**RANBP3, RAN binding protein 3 in Sus scrofa [A0A286ZT83]**

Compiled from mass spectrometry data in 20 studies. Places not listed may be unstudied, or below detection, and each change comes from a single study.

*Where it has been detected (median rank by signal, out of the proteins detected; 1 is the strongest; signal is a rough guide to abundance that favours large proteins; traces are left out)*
* pituitary gland — #1400 of 6400 (1 study)
* pancreas — #1600 of 6500 (2 studies, 1400 to 1800)
* endometrium — #1500 of 5100 (1 study)
* pancreatic ductal organoids — #2100 of 8300 (1 study)
* breast — #1100 of 2200 (1 study)
* granulosa cells — #1500 of 4300 (1 study)
* IPEC-J2 cells — #1200 of 2000 (1 study)
* IPEC-J2 cells (Sus scrofa with Salmonella enterica) — #1200 of 2100 (1 study)
* anterior pituitary cells — #2200 of 6400 (1 study)
* airway leukocytes — #1300 of 2400 (1 study)
* liver — #2100 of 5600 (1 study)
* peripheral blood mononuclear cells — #1600 of 2800 (1 study)
* cecum — #1900 of 3500 (1 study)
* lung — #2200 of 4600 (1 study)
* lung — #2100 of 4200 (2 studies, 1400 to 2800)
* stomach fundus — #1600 of 2400 (1 study)
* distal colon — #1900 of 3200 (1 study)
* cerebral cortex — #2300 of 4600 (1 study)
* longissimus dorsi muscle — #2500 of 5100 (1 study)
* heart left ventricle — #2200 of 3500 (1 study)
* lung lower lobe — #2100 of 3200 (1 study)
* right atrium — #2700 of 5200 (1 study)
* right ventricle — #2800 of 5000 (1 study)
* left atrium — #2800 of 5200 (1 study)
* left ventricle — #2900 of 5000 (1 study)
* caudate nucleus — #2900 of 5100 (1 study)

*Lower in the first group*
* longissimus dorsi muscle of large-body Lijiang pigs | 6 months vs 0 months old, large-body Lijiang pigs | 1.8x (n=3)